Title: Central carbon metabolites in mouse liver (HILIC negative mode), wild-type and hepatic Pptc7 knockout, fed and fasted

Adult male C57BL/6J mice received either an AAV8 vector carrying Cre, which deletes Pptc7 in the liver, or an empty control vector. They were then fasted for 18 hours or left fed, and their livers were snap-frozen. PPTC7 restrains mitophagy mediated by BNIP3 and NIX, and during fasting it helps the liver keep its mitochondrial mass and make glucose. This page pools every group to describe a targeted panel of glycolytic, TCA-cycle, pentose-phosphate and adenine-nucleotide metabolites measured in negative ion mode.

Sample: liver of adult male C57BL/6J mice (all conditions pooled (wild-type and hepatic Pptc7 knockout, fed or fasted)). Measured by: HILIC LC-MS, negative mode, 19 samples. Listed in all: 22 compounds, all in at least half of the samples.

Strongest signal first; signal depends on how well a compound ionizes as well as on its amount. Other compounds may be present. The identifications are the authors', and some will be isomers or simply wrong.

Lactic acid
Malic acid
AMP
Adenine
Glycerol 3-phosphate
Succinic acid
Pyruvic acid
ADP
Fumaric acid
Adenosine
Citric acid
IMP
Ribose 5-phosphate
Sedoheptulose 7-phosphate
Glucose 6-phosphate
ATP
Fructose 6-phosphate
2-Oxoglutaric acid
Phosphoenolpyruvic acid
cis-Aconitic acid
2-Phosphoglyceric acid
Erythrose 4-phosphate

Lactate and malate lead the panel, followed by AMP, adenine and glycerol 3-phosphate. AMP and ADP rank well above ATP, which often happens when ATP is broken down after tissue collection and should not be taken as the cell's energy charge in life.